Title: Gallus gallus Uncharacterized protein (AHCTF1)

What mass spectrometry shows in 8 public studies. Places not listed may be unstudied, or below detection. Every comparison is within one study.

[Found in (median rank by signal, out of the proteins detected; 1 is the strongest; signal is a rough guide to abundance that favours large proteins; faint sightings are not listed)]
bursa of Fabricius (Gallus gallus with Reticuloendotheliosis virus)  #710 of 5600 (1 study)
midbrain  #1300 of 5800 (1 study)
DT40 cells  #1800 of 5100 (2 studies, 1700 to 1800)
chondrogenic micromass culture  #2200 of 5900 (1 study)

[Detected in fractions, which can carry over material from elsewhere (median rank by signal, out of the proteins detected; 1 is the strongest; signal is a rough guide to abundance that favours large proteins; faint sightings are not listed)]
cultured cells, chromosome scaffold  #38 of 200 (2 studies, 15 to 62)
DT40 cells, chromatin  #620 of 4200 (1 study)

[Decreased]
day 15 vs day 1 of chondrogenic culture [chondrogenic micromass cultures from chicken embryonic limb bud chondroprogenitor cells]: 2.1x (n=3)
day 6 vs day 1 of chondrogenic culture [chondrogenic micromass cultures from chicken embryonic limb bud chondroprogenitor cells]: 2.4x (n=3)

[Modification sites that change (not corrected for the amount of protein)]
S1218 phosphorylation (A0A3Q2U0K2): 4 h incubation at 37.8 °C vs diapause [chicken embryos (blastoderm)]: 1.4x higher (n=3)
S1322+T1325 phosphorylation (A0A3Q2U0K2): diapause (cold storage at 16 °C for about a week) vs fresh [chicken embryos (blastoderm)]: 1.3x lower (n=3)
S1322+T1325 phosphorylation (A0A3Q2U0K2): 4 h incubation at 37.8 °C vs diapause [chicken embryos (blastoderm)]: 1.9x higher (n=3)
T1799 phosphorylation (A0A3Q2U0K2): 4 h incubation at 37.8 °C vs diapause [chicken embryos (blastoderm)]: 1.6x lower (n=3)